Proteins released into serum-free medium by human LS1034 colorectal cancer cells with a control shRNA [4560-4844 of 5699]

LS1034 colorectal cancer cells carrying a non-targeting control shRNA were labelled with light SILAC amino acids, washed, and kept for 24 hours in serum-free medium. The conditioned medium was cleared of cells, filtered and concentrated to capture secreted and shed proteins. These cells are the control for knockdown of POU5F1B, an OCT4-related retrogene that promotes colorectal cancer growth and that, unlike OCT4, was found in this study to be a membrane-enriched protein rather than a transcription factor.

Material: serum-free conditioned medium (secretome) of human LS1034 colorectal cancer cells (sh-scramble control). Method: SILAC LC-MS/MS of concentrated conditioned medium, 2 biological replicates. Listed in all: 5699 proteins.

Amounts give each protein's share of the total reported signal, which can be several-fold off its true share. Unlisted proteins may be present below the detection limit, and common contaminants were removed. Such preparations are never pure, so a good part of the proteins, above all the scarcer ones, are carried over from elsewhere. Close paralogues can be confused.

rank	symbol	protein_id	name	abundance (ppm)	found_in	annotated_in
4560	ARL2	P36404	ADP-ribosylation factor-like protein 2	1.1	1/2	mitochondrion and cytoplasm
4561	LCMT2	O60294	tRNA wybutosine-synthesizing protein 4	1.1	2/2	
4562	IQGAP3	Q86VI3	Ras GTPase-activating-like protein IQGAP3	1.1	2/2	
4563	ARL8A	Q96BM9	ADP-ribosylation factor-like protein 8A	1.1	2/2	late endosome membrane and lysosome
4564	DCHS1	Q96JQ0	Protocadherin-16	1.1	2/2	cell membrane
4565	KXD1	Q9BQD3	KxDL motif-containing protein 1	1.1	1/2	lysosome
4566	CYTH2	Q99418	Cytohesin-2	1.1	2/2	cell membrane and cytoplasm
4567	IRAK1	P51617	Interleukin-1 receptor-associated kinase 1	1.1	2/2	cytoplasm and nucleus
4568	MMS19	Q96T76	MMS19 nucleotide excision repair protein homolog	1.1	2/2	nucleus and cytoplasm
4569	ANO10	Q9NW15	Anoctamin-10	1.1	2/2	cell membrane
4570	KCMF1	Q9P0J7	E3 ubiquitin-protein ligase KCMF1	1.1	2/2	cytoplasm and late endosome
4571	FAM120C	Q9NX05	Constitutive coactivator of PPAR-gamma-like protein 2	1.1	2/2	
4572	EPB41L5	Q9HCM4	Band 4.1-like protein 5	1.1	2/2	cytoplasm and cell junction
4573	YOD1	Q5VVQ6	Ubiquitin thioesterase OTU1	1.1	2/2	cytoplasm
4574	SURF2	Q15527	Surfeit locus protein 2	1.1	2/2	
4575	USF2	Q15853	Upstream stimulatory factor 2	1.1	2/2	nucleus
4576	PGK2	P07205	Phosphoglycerate kinase 2	1.1	2/2	cytoplasm
4577	APBB2	Q92870	Amyloid beta precursor protein binding family B member 2	1.1	2/2	endoplasmic reticulum and Golgi
4578	MARCKS	P29966	Myristoylated alanine-rich C-kinase substrate	1.1	2/2	cell membrane and cytoplasm
4579	HYI	Q5T013	Putative hydroxypyruvate isomerase	1.1	2/2	
4580	TRIP6	Q15654	Thyroid receptor-interacting protein 6	1.1	1/2	cytoplasm and cytoskeleton
4581	IDH3A	P50213	Isocitrate dehydrogenase [NAD] subunit alpha, mitochondrial	1.1	1/2	mitochondrion
4582	PI4KA	P42356	Phosphatidylinositol 4-kinase alpha	1.1	1/2	cytoplasm and cell membrane
4583	PACS2	Q86VP3	Phosphofurin acidic cluster sorting protein 2	1.1	2/2	endoplasmic reticulum and mitochondrion
4584	KLK13	Q9UKR3	Kallikrein-13	1.1	2/2	secreted
4585	COG6	Q9Y2V7	Conserved oligomeric Golgi complex subunit 6	1.1	2/2	Golgi
4586	PKIB	Q9C010	cAMP-dependent protein kinase inhibitor beta	1.1	1/2	
4587	MBD2	Q9UBB5	Methyl-CpG-binding domain protein 2	1.1	2/2	nucleus and chromosome
4588	GTF3C2	Q8WUA4	General transcription factor 3C polypeptide 2	1.1	2/2	nucleus
4589	B3GNT5	Q9BYG0	Lactosylceramide 1,3-N-acetyl-beta-D-glucosaminyltransferase	1.1	1/2	Golgi
4590	TRAM1	Q15629	Translocating chain-associated membrane protein 1	1.1	2/2	endoplasmic reticulum
4591	PGAP6	Q9HCN3	Post-GPI attachment to proteins factor 6	1.1	2/2	cell membrane and lysosome
4592	C11orf98	E9PRG8	Uncharacterized protein C11orf98	1.1	1/2	
4593	LENG1	Q96BZ8	Leukocyte receptor cluster member 1	1.1	1/2	
4594	DAXX	Q9UER7	Death domain-associated protein 6	1.1	2/2	cytoplasm and nucleus
4595	RBM34	P42696	RNA-binding protein 34	1.1	1/2	nucleus and nucleolus
4596	SERPINB7	O75635	Serpin B7	1.1	2/2	cytoplasm
4597	SEMG2	Q02383	Semenogelin-2	1.1	2/2	secreted
4598	STING1	Q86WV6	Stimulator of interferon genes protein	1.1	2/2	endoplasmic reticulum and cytoplasm
4599	NCKIPSD	Q9NZQ3	NCK-interacting protein with SH3 domain	1.1	2/2	nucleus
4600	LNPK	Q9C0E8	Endoplasmic reticulum junction formation protein lunapark	1	1/2	endoplasmic reticulum
4601	CEP43	O95684	Centrosomal protein 43	1	2/2	cytoplasm and cytoskeleton
4602	GTF3C1	Q12789	General transcription factor 3C polypeptide 1	1	1/2	nucleus
4603	TM9SF4	Q92544	Transmembrane 9 superfamily member 4	1	2/2	membrane and Golgi
4604	AGAP2	Q99490	Arf-GAP with GTPase, ANK repeat and PH domain-containing protein 2	1	2/2	cytoplasm and nucleus
4605	GPATCH4	Q5T3I0	G patch domain-containing protein 4	1	2/2	
4606	ABITRAM	Q9NX38	Protein Abitram	1	2/2	nucleus and cell projection
4607	SNX4	O95219	Sorting nexin-4	1	1/2	early endosome membrane
4608	DHX37	Q8IY37	Probable ATP-dependent RNA helicase DHX37	1	2/2	nucleus and nucleolus
4609	ARL6IP4	Q66PJ3	ADP-ribosylation factor-like protein 6-interacting protein 4	1	1/2	nucleus and nucleolus
4610	STAT2	P52630	Signal transducer and activator of transcription 2	1	1/2	cytoplasm and nucleus
4611	ZNF346	Q9UL40	Zinc finger protein 346	1	2/2	nucleus and nucleolus
4612	MRFAP1	Q9Y605	MORF4 family-associated protein 1	1	1/2	nucleus and cytoplasm
4613	DECR1	Q16698	2,4-dienoyl-CoA reductase [(3E)-enoyl-CoA-producing], mitochondrial	1	2/2	mitochondrion
4614	TEAD1	P28347	Transcriptional enhancer factor TEF-1	1	1/2	nucleus
4615	RPS19BP1	Q86WX3	Active regulator of SIRT1	1	1/2	nucleus and nucleolus
4616	PBRM1	Q86U86	Protein polybromo-1	1	2/2	nucleus
4617	LTBP3	Q9NS15	Latent-transforming growth factor beta-binding protein 3	1	2/2	secreted and extracellular space
4618	SPRY2	O43597	Protein sprouty homolog 2	1	2/2	cytoplasm and cytoskeleton
4619	RCHY1	Q96PM5	RING finger and CHY zinc finger domain-containing protein 1	1	2/2	nucleus and cytoplasm
4620	SETD1A	O15047	Histone-lysine N-methyltransferase SETD1A	1	2/2	nucleus and chromosome
4621	RRAGA/RRAGB	Q7L523	Ras-related GTP-binding protein A	1	2/2	cytoplasm and nucleus
4622	OSBPL1A	Q9BXW6	Oxysterol-binding protein-related protein 1	1	2/2	late endosome
4623	COG8	Q96MW5	Conserved oligomeric Golgi complex subunit 8	1	2/2	Golgi
4624	BTAF1	O14981	TATA-binding protein-associated factor 172	1	1/2	nucleus
4625	ATG13	O75143	Autophagy-related protein 13	1	1/2	cytoplasm and cytosol
4626	DCLRE1B	Q9H816	5' exonuclease Apollo	1	2/2	chromosome and telomere
4627	STEAP3	Q658P3	Metalloreductase STEAP3	1	1/2	endosome membrane
4628	RMC1	Q96DM3	Regulator of MON1-CCZ1 complex	1	2/2	lysosome and late endosome membrane
4629	HNF4A	P41235	Hepatocyte nuclear factor 4-alpha	1	2/2	nucleus
4630	DDOST	P39656	Dolichyl-diphosphooligosaccharide--protein glycosyltransferase 48 kDa subunit	1	2/2	endoplasmic reticulum
4631	APOOL	Q6UXV4	MICOS complex subunit MIC27	1	1/2	mitochondrion
4632	ACTR3B/ACTR3C	Q9P1U1	Actin-related protein 3B	1	2/2	cytoplasm and cytoskeleton
4633	FOXK2	Q01167	Forkhead box protein K2	1	2/2	nucleus and cytoplasm
4634	RBM4B	Q9BQ04	RNA-binding protein 4B	1	1/2	nucleus and nucleolus
4635	ZNF687	Q8N1G0	Zinc finger protein 687	0.99	1/2	cytoplasm and nucleus
4636	SGF29	Q96ES7	SAGA-associated factor 29	0.99	2/2	nucleus
4637	MND1	Q9BWT6	Meiotic nuclear division protein 1 homolog	0.99	1/2	nucleus
4638	NRF1	Q16656	Nuclear respiratory factor 1	0.99	1/2	nucleus
4639	MRTFA	Q969V6	Myocardin-related transcription factor A	0.99	2/2	cytoplasm and nucleus
4640	CMSS1	Q9BQ75	Protein CMSS1	0.99	2/2	
4641	ZDHHC20	Q5W0Z9	Palmitoyltransferase ZDHHC20	0.99	2/2	Golgi and cell membrane
4642	NDUFB5	H0Y886	NADH dehydrogenase [ubiquinone] 1 beta subcomplex subunit 5, mitochondrial	0.99	2/2	
4643	PAXBP1	Q9Y5B6	PAX3- and PAX7-binding protein 1	0.98	1/2	nucleus
4644	UAP1L1	Q3KQV9	UDP-N-acetylhexosamine pyrophosphorylase-like protein 1	0.98	2/2	
4645	JMJD4	Q9H9V9	2-oxoglutarate and iron-dependent oxygenase JMJD4	0.98	2/2	cytoplasm
4646	B3GALNT2	Q8NCR0	UDP-GalNAc:beta-1,3-N-acetylgalactosaminyltransferase 2	0.98	2/2	Golgi and endoplasmic reticulum
4647	TJP3	O95049	Tight junction protein ZO-3	0.97	2/2	cell membrane and cell junction
4648	RPS29	P62273	Small ribosomal subunit protein uS14	0.97	1/2	cytoplasm and cytosol
4649	RETREG3	Q86VR2	Reticulophagy regulator 3	0.97	2/2	endoplasmic reticulum
4650	TARBP2	Q15633	RISC-loading complex subunit TARBP2	0.97	1/2	cytoplasm and perinuclear region
4651	SAP30	O75446	Histone deacetylase complex subunit SAP30	0.97	2/2	nucleus
4652	TCN1	P20061	Transcobalamin-1	0.97	1/2	secreted
4653	LIMD1	Q9UGP4	LIM domain-containing protein 1	0.97	2/2	cytoplasm and nucleus
4654	SLC20A1	Q8WUM9	Sodium-dependent phosphate transporter 1	0.97	2/2	cell membrane
4655	BORCS8	Q96FH0	BLOC-1-related complex subunit 8	0.96	2/2	lysosome
4656	PTPRE	P23469	Receptor-type tyrosine-protein phosphatase epsilon	0.96	2/2	cell membrane and cytoplasm
4657	PARD3B	Q8TEW8	Partitioning defective 3 homolog B	0.96	2/2	endomembrane system and cell junction
4658	POLE3	Q9NRF9	DNA polymerase epsilon subunit 3	0.96	1/2	nucleus
4659	EPB41L4B	Q9H329	Band 4.1-like protein 4B	0.96	2/2	cytoplasm and cell junction
4660	ERMP1	Q7Z2K6	Endoplasmic reticulum metallopeptidase 1	0.96	1/2	endoplasmic reticulum
4661	TBC1D2	Q9BYX2	TBC1 domain family member 2A	0.96	2/2	cytoplasm and cytoplasmic vesicle
4662	NUP54	Q7Z3B4	Nucleoporin p54	0.96	1/2	nucleus and nuclear pore complex
4663	TASOR	Q9UK61	Protein TASOR	0.96	1/2	nucleus and chromosome
4664	NOC4L	Q9BVI4	Nucleolar complex protein 4 homolog	0.95	2/2	nucleus and nucleolus
4665	COMMD6	Q7Z4G1	COMM domain-containing protein 6	0.95	1/2	nucleus and cytoplasm
4666	ZNF865	P0CJ78	Zinc finger protein 865	0.95	1/2	nucleus
4667	EOGT	Q5NDL2	EGF domain-specific O-linked N-acetylglucosamine transferase	0.95	2/2	endoplasmic reticulum
4668	TANC1	Q9C0D5	Protein TANC1	0.95	2/2	postsynaptic density
4669	PPP6R2	O75170	Serine/threonine-protein phosphatase 6 regulatory subunit 2	0.95	2/2	cytoplasm
4670	UTP15	Q8TED0	U3 small nucleolar RNA-associated protein 15 homolog	0.94	2/2	nucleus and nucleolus
4671	POFUT2	Q9Y2G5	GDP-fucose protein O-fucosyltransferase 2	0.94	2/2	endoplasmic reticulum and Golgi
4672	EEPD1	Q7L9B9	Endonuclease/exonuclease/phosphatase family domain-containing protein 1	0.94	2/2	
4673	STX17	P56962	Syntaxin-17	0.94	2/2	endoplasmic reticulum and smooth endoplasmic reticulum membrane
4674	ZHX3	Q9H4I2	Zinc fingers and homeoboxes protein 3	0.94	2/2	nucleus
4675	SNAP29	O95721	Synaptosomal-associated protein 29	0.94	1/2	cytoplasm and Golgi
4676	NFXL1	Q6ZNB6	NF-X1-type zinc finger protein NFXL1	0.94	2/2	membrane
4677	CALCOCO1	Q9P1Z2	Calcium-binding and coiled-coil domain-containing protein 1	0.94	1/2	cytoplasm and nucleus
4678	NELFE	P18615	Negative elongation factor E	0.93	1/2	nucleus and chromosome
4679	ENTPD2	Q9Y5L3	Ectonucleoside triphosphate diphosphohydrolase 2	0.93	2/2	cell membrane and endoplasmic reticulum
4680	DTNBP1	Q96EV8	Dysbindin	0.93	1/2	cytoplasm and cytoplasmic vesicle membrane
4681	FAAP100	Q0VG06	Fanconi anemia core complex-associated protein 100	0.93	2/2	nucleus
4682	HUS1	O60921	Checkpoint protein HUS1	0.93	1/2	nucleus and cytoplasm
4683	RHOF	Q9HBH0	Rho-related GTP-binding protein RhoF	0.93	2/2	cell membrane and cytoplasm
4684	SLIRP	Q9GZT3	SRA stem-loop-interacting RNA-binding protein, mitochondrial	0.93	2/2	mitochondrion and nucleus
4685	APCDD1	Q8J025	Protein APCDD1	0.92	2/2	cell membrane
4686	ANKRD40	Q6AI12	Ankyrin repeat domain-containing protein 40	0.92	1/2	
4687	MLKL	Q8NB16	Mixed lineage kinase domain-like protein	0.92	2/2	cytoplasm and cell membrane
4688	HECTD3	Q5T447	E3 ubiquitin-protein ligase HECTD3	0.92	2/2	cytoplasm and perinuclear region
4689	KNSTRN	Q9Y448	Small kinetochore-associated protein	0.92	1/2	nucleus and chromosome
4690	RCN3	Q2KJ39	Reticulocalbin-3	0.91	2/2	endoplasmic reticulum
4691	CHD8	Q9HCK8	Chromodomain-helicase-DNA-binding protein 8	0.91	2/2	nucleus
4692	TBC1D10B	Q4KMP7	TBC1 domain family member 10B	0.91	2/2	cytoplasm and cell membrane
4693	CCNT1	O60563	Cyclin-T1	0.91	2/2	nucleus
4694	KDM1B	Q8NB78	Lysine-specific histone demethylase 2	0.91	2/2	nucleus and chromosome
4695	RIOX1	Q9H6W3	Ribosomal oxygenase 1	0.91	1/2	nucleus and nucleolus
4696	DSN1	Q9H410	Kinetochore-associated protein DSN1 homolog	0.91	2/2	nucleus and chromosome
4697	DPH6	Q7L8W6	Diphthine--ammonia ligase	0.91	2/2	
4698	MRC2	Q9UBG0	C-type mannose receptor 2	0.9	2/2	membrane
4699	SULT1C2	O00338	Sulfotransferase 1C2	0.9	2/2	cytoplasm and lysosome
4700	MBD3	O95983	Methyl-CpG-binding domain protein 3	0.9	2/2	nucleus and chromosome
4701	RFX1	P22670	MHC class II regulatory factor RFX1	0.9	2/2	nucleus
4702	ZNF629	Q9UEG4	Zinc finger protein 629	0.9	2/2	nucleus
4703	BLOC1S3	Q6QNY0	Biogenesis of lysosome-related organelles complex 1 subunit 3	0.9	2/2	cytoplasm
4704	C19orf53	Q9UNZ5	Leydig cell tumor 10 kDa protein homolog	0.9	1/2	
4705	CCNL1	Q9UK58	Cyclin-L1	0.89	2/2	nucleus and nucleoplasm
4706	IDH3B	O43837	Isocitrate dehydrogenase [NAD] subunit beta, mitochondrial	0.89	2/2	mitochondrion
4707	ATAD3A	Q9NVI7	ATPase family AAA domain-containing protein 3A	0.89	1/2	mitochondrion
4708	NUDT12	Q9BQG2	NAD-capped RNA hydrolase NUDT12	0.89	2/2	cytoplasm and peroxisome
4709	MED1	Q15648	Mediator of RNA polymerase II transcription subunit 1	0.89	2/2	nucleus
4710	ZNF24	P17028	Zinc finger protein 24	0.89	2/2	nucleus
4711	RBM6	P78332	RNA-binding protein 6	0.89	2/2	nucleus
4712	IHH	Q14623	Indian hedgehog protein	0.89	1/2	cell membrane and endoplasmic reticulum
4713	NCOR2	Q9Y618	Nuclear receptor corepressor 2	0.89	2/2	nucleus
4714	PIP4K2A	P48426	Phosphatidylinositol 5-phosphate 4-kinase type-2 alpha	0.88	2/2	cell membrane and nucleus
4715	ABCB7	O75027	Iron-sulfur clusters transporter ABCB7, mitochondrial	0.88	2/2	mitochondrion
4716	KNTC1	P50748	Kinetochore-associated protein 1	0.88	2/2	cytoplasm and nucleus
4717	CUSTOS	Q96C57	Protein CUSTOS	0.88	1/2	nucleus
4718	TIMM29	Q9BSF4	Mitochondrial import inner membrane translocase subunit Tim29	0.88	2/2	mitochondrion
4719	ZHX2	Q9Y6X8	Zinc fingers and homeoboxes protein 2	0.88	1/2	nucleus
4720	NRDE2	Q9H7Z3	Nuclear exosome regulator NRDE2	0.88	1/2	nucleus and nucleolus
4721	DHFR	P00374	Dihydrofolate reductase	0.88	2/2	mitochondrion and cytoplasm
4722	EIF2AK1	Q9BQI3	Eukaryotic translation initiation factor 2-alpha kinase 1	0.87	1/2	
4723	NOPCHAP1	Q8N5I9	NOP protein chaperone 1	0.87	2/2	nucleus
4724	DPH5	Q9H2P9	Diphthine methyl ester synthase	0.87	2/2	
4725	BMS1	Q14692	Ribosome biogenesis protein BMS1 homolog	0.87	2/2	nucleus and nucleolus
4726	ZNF623	O75123	Zinc finger protein 623	0.87	1/2	nucleus
4727	XPC	Q01831	DNA repair protein complementing XP-C cells	0.86	1/2	nucleus and chromosome
4728	EHMT1	Q9H9B1	Histone-lysine N-methyltransferase EHMT1	0.86	1/2	nucleus and chromosome
4729	LNX1	Q8TBB1	E3 ubiquitin-protein ligase LNX	0.86	2/2	cytoplasm
4730	TANGO2	Q6ICL3	Transport and Golgi organization protein 2 homolog	0.86	2/2	cytoplasm and mitochondrion
4731	USP36	Q9P275	Ubiquitin carboxyl-terminal hydrolase 36	0.86	2/2	nucleus and nucleolus
4732	MYEF2	Q9P2K5	Myelin expression factor 2	0.86	1/2	nucleus
4733	CACNA2D1	P54289	Voltage-dependent calcium channel subunit alpha-2/delta-1	0.86	1/2	membrane and cell membrane
4734	PHETA1	Q8N4B1	Sesquipedalian-1	0.86	1/2	early endosome and recycling endosome
4735	ANKLE2	Q86XL3	Ankyrin repeat and LEM domain-containing protein 2	0.86	1/2	endoplasmic reticulum
4736	NDUFS6	O75380	NADH dehydrogenase [ubiquinone] iron-sulfur protein 6, mitochondrial	0.86	2/2	mitochondrion
4737	RTBDN	Q9BSG5	Retbindin	0.86	2/2	secreted and extracellular space
4738	SMYD3	Q9H7B4	Histone-lysine N-methyltransferase SMYD3	0.86	1/2	cytoplasm and nucleus
4739	KIF20B	Q96Q89	Kinesin-like protein KIF20B	0.86	1/2	nucleus and cytoplasm
4740	CALD1	Q05682	Caldesmon	0.86	2/2	cytoplasm and cytoskeleton
4741	TMLHE	Q9NVH6	Trimethyllysine dioxygenase, mitochondrial	0.85	2/2	mitochondrion
4742	TRMT10C	Q7L0Y3	tRNA methyltransferase 10 homolog C	0.85	1/2	mitochondrion
4743	VPS37A	Q8NEZ2	Vacuolar protein sorting-associated protein 37A	0.85	2/2	late endosome membrane and nucleus
4744	SRP68	Q9UHB9	Signal recognition particle subunit SRP68	0.85	1/2	cytoplasm and nucleus
4745	GNA13	Q14344	Guanine nucleotide-binding protein subunit alpha-13	0.85	2/2	cell membrane and melanosome
4746	MRPS22	P82650	Small ribosomal subunit protein mS22	0.85	1/2	mitochondrion
4747	COG3	Q96JB2	Conserved oligomeric Golgi complex subunit 3	0.85	2/2	Golgi
4748	ASPM	Q8IZT6	Abnormal spindle-like microcephaly-associated protein	0.85	1/2	cytoplasm and cytoskeleton
4749	MAEA	Q7L5Y9	E3 ubiquitin-protein transferase MAEA	0.85	2/2	cytoplasm and nucleus
4750	SMG9	Q9H0W8	Nonsense-mediated mRNA decay factor SMG9	0.85	1/2	
4751	ETV6	P41212	Transcription factor ETV6	0.85	1/2	nucleus
4752	RPP14	O95059	Ribonuclease P protein subunit p14	0.84	1/2	nucleus and nucleolus
4753	NFAT5	O94916	Nuclear factor of activated T-cells 5	0.84	2/2	nucleus and cytoplasm
4754	SERF2	P84101	Small EDRK-rich factor 2	0.84	2/2	
4755	RAB11FIP4	Q86YS3	Rab11 family-interacting protein 4	0.84	2/2	endosome and cytoplasm
4756	JUNB	P17275	Transcription factor JunB	0.84	1/2	nucleus
4757	DCP1B	Q8IZD4	mRNA-decapping enzyme 1B	0.84	2/2	cytoplasm and nucleus
4758	CC2D1B	Q5T0F9	Coiled-coil and C2 domain-containing protein 1B	0.84	2/2	nucleus
4759	PCNT	O95613	Pericentrin	0.83	1/2	cytoplasm and cytoskeleton
4760	CDKN3	Q16667	Cyclin-dependent kinase inhibitor 3	0.83	1/2	cytoplasm and perinuclear region
4761	SPTY2D1	Q68D10	Protein SPT2 homolog	0.83	1/2	nucleus and nucleolus
4762	NTMT1	Q9BV86	N-terminal Xaa-Pro-Lys N-methyltransferase 1	0.83	2/2	nucleus
4763	POC1A	Q8NBT0	POC1 centriolar protein homolog A	0.83	2/2	cytoplasm and cytoskeleton
4764	GPATCH1	Q9BRR8	G patch domain-containing protein 1	0.83	1/2	
4765	ZDHHC17	Q8IUH5	Palmitoyltransferase ZDHHC17	0.83	1/2	Golgi and cytoplasmic vesicle membrane
4766	KLHL42	Q9P2K6	Kelch-like protein 42	0.83	1/2	cytoplasm and cytoskeleton
4767	VSNL1	P62760	Visinin-like protein 1	0.83	2/2	
4768	LYSMD2	Q8IV50	LysM and putative peptidoglycan-binding domain-containing protein 2	0.83	1/2	
4769	IRF5	Q13568	Interferon regulatory factor 5	0.83	2/2	cytoplasm and nucleus
4770	SLC36A1	Q7Z2H8	Proton-coupled amino acid transporter 1	0.82	2/2	cell membrane and apical cell membrane
4771	BAHD1	Q8TBE0	Bromo adjacent homology domain-containing 1 protein	0.82	2/2	nucleus and chromosome
4772	RMI1	Q9H9A7	RecQ-mediated genome instability protein 1	0.82	1/2	nucleus
4773	SLC12A4	Q9UP95	Solute carrier family 12 member 4	0.82	2/2	cell membrane
4774	ODR4	Q5SWX8	Protein odr-4 homolog	0.82	2/2	membrane
4775	PPP2R5A	Q15172	Serine/threonine-protein phosphatase 2A 56 kDa regulatory subunit alpha isoform	0.82	2/2	cytoplasm and nucleus
4776	DGKA	P23743	Diacylglycerol kinase alpha	0.82	1/2	cytoplasm and cytosol
4777	FAR2	Q96K12	Fatty acyl-CoA reductase 2	0.82	1/2	peroxisome
4778	RPAP1	Q9BWH6	RNA polymerase II-associated protein 1	0.81	2/2	nucleus
4779	GTF2B	Q00403	Transcription initiation factor IIB	0.81	1/2	nucleus and chromosome
4780	POLR3E	Q9NVU0	DNA-directed RNA polymerase III subunit RPC5	0.81	2/2	nucleus
4781	PDCD2L	Q9BRP1	Programmed cell death protein 2-like	0.81	2/2	
4782	CCNB1	P14635	G2/mitotic-specific cyclin-B1	0.81	2/2	cytoplasm and nucleus
4783	RBM5	P52756	RNA-binding protein 5	0.8	1/2	nucleus
4784	WDCP	Q9H6R7	WD repeat and coiled-coil-containing protein	0.8	1/2	
4785	MED25	Q71SY5	Mediator of RNA polymerase II transcription subunit 25	0.8	2/2	nucleus
4786	AP4E1	Q9UPM8	AP-4 complex subunit epsilon-1	0.8	1/2	Golgi
4787	ACADVL	P49748	Very long-chain specific acyl-CoA dehydrogenase, mitochondrial	0.8	2/2	mitochondrion
4788	GNA11	P29992	Guanine nucleotide-binding protein subunit alpha-11	0.8	2/2	cell membrane and cytoplasm
4789	GMNN	O75496	Geminin	0.8	1/2	cytoplasm and nucleus
4790	KIZ	Q2M2Z5	Centrosomal protein kizuna	0.79	1/2	cytoplasm and cytoskeleton
4791	TAPBP	O15533	Tapasin	0.79	2/2	endoplasmic reticulum
4792	NUDT4	Q9NZJ9	Diphosphoinositol polyphosphate phosphohydrolase 2	0.79	1/2	cytoplasm
4793	INO80	Q9ULG1	Chromatin-remodeling ATPase INO80	0.79	1/2	cytoplasm and nucleus
4794	MCCC2	Q9HCC0	Methylcrotonoyl-CoA carboxylase beta chain, mitochondrial	0.79	1/2	mitochondrion
4795	C1orf122	Q6ZSJ8	Uncharacterized protein C1orf122	0.79	1/2	
4796	SLC4A2	P04920	Anion exchange protein 2	0.79	2/2	apical cell membrane and basolateral cell membrane
4797	MTHFD1L	Q6UB35	Monofunctional C1-tetrahydrofolate synthase, mitochondrial	0.79	2/2	mitochondrion
4798	NSD3	Q9BZ95	Histone-lysine N-methyltransferase NSD3	0.79	1/2	nucleus and chromosome
4799	ZNF691	Q5VV52	Zinc finger protein 691	0.79	1/2	nucleus
4800	AGAP3	Q96P47	Arf-GAP with GTPase, ANK repeat and PH domain-containing protein 3	0.78	1/2	cytoplasm
4801	ENPP2	Q13822	Autotaxin	0.78	1/2	secreted
4802	ZBED1	O96006	E3 SUMO-protein ligase ZBED1	0.78	2/2	nucleus and pml body
4803	FHAD1	B1AJZ9	Forkhead-associated domain-containing protein 1	0.78	2/2	cell projection and cilium
4804	USP48	Q86UV5	Ubiquitin carboxyl-terminal hydrolase 48	0.78	2/2	cytoplasm and nucleus
4805	SPDL1	Q96EA4	Protein Spindly	0.78	1/2	cytoplasm and cytoskeleton
4806	PRKRIP1	Q9H875	PRKR-interacting protein 1	0.78	1/2	nucleus and nucleolus
4807	MAPKAP1	Q9BPZ7	Target of rapamycin complex 2 subunit MAPKAP1	0.78	2/2	cell membrane and endoplasmic reticulum
4808	PHLDA2	Q53GA4	Pleckstrin homology-like domain family A member 2	0.78	2/2	cytoplasm and membrane
4809	KDELR1	P24390	ER lumen protein-retaining receptor 1	0.77	2/2	Golgi and cytoplasmic vesicle
4810	SMTN	P53814	Smoothelin	0.77	2/2	cytoplasm and cytoskeleton
4811	RPS15	P62841	Small ribosomal subunit protein uS19	0.77	1/2	cytoplasm
4812	RAD54L2	Q9Y4B4	Helicase ARIP4	0.77	2/2	nucleus
4813	MYO7B	Q6PIF6	Unconventional myosin-VIIb	0.77	2/2	cytoplasm and cytoskeleton
4814	PREB	Q9HCU5	Guanine nucleotide-exchange factor SEC12	0.77	1/2	endoplasmic reticulum and nucleus
4815	FAM83D	Q9H4H8	Protein FAM83D	0.77	2/2	cytoplasm and cytoskeleton
4816	SNAP23	O00161	Synaptosomal-associated protein 23	0.77	1/2	cell membrane and synapse
4817	NUCKS1	Q9H1E3	Nuclear ubiquitous casein and cyclin-dependent kinase substrate 1	0.77	2/2	nucleus and chromosome
4818	PHKB	Q93100	Phosphorylase b kinase regulatory subunit beta	0.76	2/2	cell membrane
4819	HMCES	Q96FZ2	Abasic site processing protein HMCES	0.76	1/2	chromosome
4820	RILPL1	Q5EBL4	RILP-like protein 1	0.76	2/2	cytoplasm and cytosol
4821	ASCC2	Q9H1I8	Activating signal cointegrator 1 complex subunit 2	0.76	1/2	nucleus
4822	PCLAF	Q15004	PCNA-associated factor	0.76	1/2	nucleus and cytoplasm
4823	TBC1D10A	Q9BXI6	TBC1 domain family member 10A	0.76	2/2	cell projection and microvillus
4824	NOSTRIN	Q8IVI9	Nostrin	0.76	2/2	cell membrane and cytoplasmic vesicle
4825	MIB1	Q86YT6	E3 ubiquitin-protein ligase MIB1	0.76	2/2	cytoplasm and cytoskeleton
4826	STRIP1	Q5VSL9	Striatin-interacting protein 1	0.76	2/2	cytoplasm
4827	C7orf25	Q9BPX7	UPF0415 protein C7orf25	0.76	2/2	
4828	TUT4	Q5TAX3	Terminal uridylyltransferase 4	0.75	1/2	nucleus and cytoplasm
4829	WRAP73	Q9P2S5	WD repeat-containing protein WRAP73	0.75	2/2	cytoplasm and cytoskeleton
4830	DHX32	Q7L7V1	Putative pre-mRNA-splicing factor ATP-dependent RNA helicase DHX32	0.75	1/2	nucleus and mitochondrion
4831	ZNF644	Q9H582	Zinc finger protein 644	0.75	2/2	nucleus
4832	AMOTL2	Q9Y2J4	Angiomotin-like protein 2	0.75	2/2	recycling endosome and cytoplasm
4833	PAN2	Q504Q3	PAN2-PAN3 deadenylation complex catalytic subunit PAN2	0.75	2/2	cytoplasm and p-body
4834	SLC9A1	P19634	Sodium/hydrogen exchanger 1	0.75	2/2	cell membrane and basolateral cell membrane
4835	EXOC1	Q9NV70	Exocyst complex component 1	0.75	1/2	midbody and midbody ring
4836	ARHGAP26	Q9UNA1	Rho GTPase-activating protein 26	0.75	2/2	endosome membrane and cytoplasm
4837	PTK6	Q13882	Protein-tyrosine kinase 6	0.75	2/2	cytoplasm and nucleus
4838	CDC23	Q9UJX2	Cell division cycle protein 23 homolog	0.74	2/2	
4839	DOCK4	Q8N1I0	Dedicator of cytokinesis protein 4	0.74	2/2	cell membrane and cell projection
4840	SETD2	Q9BYW2	Histone-lysine N-methyltransferase SETD2	0.74	1/2	nucleus and chromosome
4841	PTGES2	Q9H7Z7	Prostaglandin E synthase 2	0.74	2/2	Golgi and cytoplasm
4842	POLR3GL	Q9BT43	DNA-directed RNA polymerase III subunit RPC7-like	0.74	1/2	nucleus
4843	TRIAP1	O43715	TP53-regulated inhibitor of apoptosis 1	0.74	1/2	mitochondrion
4844	TFAP4	Q01664	Transcription factor AP-4	0.73	1/2	nucleus